Large ribosomal subunit protein mL40 (Mrpl40), Rattus norvegicus

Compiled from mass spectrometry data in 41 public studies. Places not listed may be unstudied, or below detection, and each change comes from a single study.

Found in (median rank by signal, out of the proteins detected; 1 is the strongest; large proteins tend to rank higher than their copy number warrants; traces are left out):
- atrial cardiomyocytes	#1100 of 4400 (1 study)
- heart ventricle	#1100 of 2100 (1 study)
- heart	#1500 of 4000 (9 studies, middle half 1100 to 2000)
- cardiomyocytes	#1600 of 4000 (3 studies, 800 to 3300)
- left ventricle	#1800 of 5400 (1 study)
- kidney	#1800 of 5100 (5 studies, 1700 to 2800)
- right ventricle	#2000 of 5300 (1 study)
- cerebellar white matter	#1900 of 4900 (1 study)
- heart left ventricle	#1700 of 3600 (2 studies, 1600 to 1800)
- INS-1 832/13 cells	#1700 of 3200 (1 study)
- cerebellum molecular layer	#2100 of 5100 (1 study)
- cultured neuronal cells	#2400 of 6300 (1 study)
- liver	#1500 of 2500 (4 studies, 1200 to 3100)
- primitive heart tube	#2600 of 7100 (1 study)
- heart primordium	#2800 of 7200 (1 study)
- testis	#2100 of 4200 (2 studies, 1600 to 2600)
- skeletal muscle	#1900 of 3400 (1 study)
- neurointermediate lobe of pituitary	#2900 of 7400 (2 studies)
- INS-1E cells	#2700 of 6300 (2 studies, 1600 to 3900)
- INS-1 cells	#2500 of 5000 (1 study)
- right atrium	#2700 of 5700 (1 study)
- left atrium	#2700 of 5600 (1 study)
- PC12 cells	#2500 of 3600 (1 study)
- bone marrow mesenchymal stromal cells	#3600 of 7300 (1 study)
- cortical neurons	#3200 of 4700 (1 study)
- spinal cord	#3600 of 5700 (2 studies, 2700 to 4500)
- hippocampus	#4200 of 6800 (4 studies, 2000 to 5400)

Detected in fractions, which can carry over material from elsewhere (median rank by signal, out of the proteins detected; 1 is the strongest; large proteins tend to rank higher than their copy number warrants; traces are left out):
- INS-1E cells, membranes	#1500 of 9300 (1 study)
- liver, microsomes	#1500 of 5400 (1 study)
- INS-1E cells, nucleus	#2800 of 9300 (1 study)

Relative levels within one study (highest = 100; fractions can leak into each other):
- left ventricle 100, right ventricle 88, left atrium 46, right atrium 38
- kidney 100, skeletal muscle 68, testis 51, lung 27
- fractions of INS-1E cells: membranes 100, nucleus 42, whole 24

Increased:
- membrane-enriched fraction of rat L6 myoblast cell line differentiated into myotubes | 7-day myotubes vs undifferentiated myoblasts | 1.4-fold (n=3)

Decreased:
- liver microsomal fraction of adult male Wistar rats | morphine (10 mg/kg daily, 10 days) vs saline control | 2.2-fold (n=3)
- neonatal rat ventricular myocytes in culture | Tbx18 transduction vs GFP transduction | 1.4-fold (n=5)

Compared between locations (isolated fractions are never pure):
- Rattus norvegicus INS-1E cells | membrane fraction vs total lysate | 3-fold higher (n=3)
- Rattus norvegicus INS-1E cells | nucleus vs total lysate | 1.5-fold higher (n=3)
- heart tissue of rats | left atrium vs left ventricle | 2.2-fold lower (n=3)
- Rattus norvegicus | lung vs kidney | 3.8-fold lower (n=4)
- heart tissue of rats | right atrium vs right ventricle | 2-fold lower (n=3)
- Rattus norvegicus | testis vs kidney | 1.9-fold lower (n=4)